ppa1 Inorganic pyrophosphatase in Schizosaccharomyces pombe

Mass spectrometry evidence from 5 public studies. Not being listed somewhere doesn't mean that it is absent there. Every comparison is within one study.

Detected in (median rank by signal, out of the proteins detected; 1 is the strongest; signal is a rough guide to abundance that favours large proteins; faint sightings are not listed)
  cultured cells | rank 58 of 1800 (4 studies, 43 to 67)

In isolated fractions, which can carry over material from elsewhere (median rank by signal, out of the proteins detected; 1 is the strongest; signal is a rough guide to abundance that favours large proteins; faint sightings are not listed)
  cultured cells, culture medium | rank 170 of 2800 (1 study)

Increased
  phosphate starvation for 12 h vs phosphate-replete medium [culture medium of Schizosaccharomyces pombe cells grown in defined synthetic medium for 12 h]: 4.7× (n=3)

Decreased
  thiamine (6 h, slp1 repression) vs 0 h [fission yeast p41-nmt1:slp1 cells grown in EMM]: 1.8× (n=4)